yhfP, Putative quinone oxidoreductase YhfP, Bacillus subtilis

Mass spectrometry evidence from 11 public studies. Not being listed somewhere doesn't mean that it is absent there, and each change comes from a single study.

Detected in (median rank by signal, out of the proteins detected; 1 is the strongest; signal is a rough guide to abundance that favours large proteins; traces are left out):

- spores and germinating cells  rank 340 of 1500 (1 study)
- spores  rank 540 of 1500 (2 studies, 420 to 650)
- pellicle biofilm  rank 720 of 2500 (1 study)
- cultured cells  rank 910 of 1700 (7 studies, 660 to 1100)

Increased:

- 3% ethanol (60 min) vs untreated, in Bacillus subtilis PY79 wild-type cells: 9.5× (n=3)
- 3% ethanol (60 min) vs untreated, in stressosome deletion strain, in Bacillus subtilis PY79 cells with clean deletion of rsbRA-rsbS and all other stressosome components: 8.3× (n=3)
- 3% ethanol (60 min) vs untreated, in rsbRA/rsbS stop-codon strain, in Bacillus subtilis PY79 cells with stop codons in rsbRA and rsbS and deletion of other stressosome components: 8.7× (n=3)
- transition phase vs late exponential phase, (p)ppGpp0 mutant, in Bacillus subtilis 168 cells grown in LB: 2.6× (n=4)
- 32 h vs 8 h of biofilm growth, in pellicle biofilm of Bacillus subtilis NCIB 3610: 1.5× (n=3)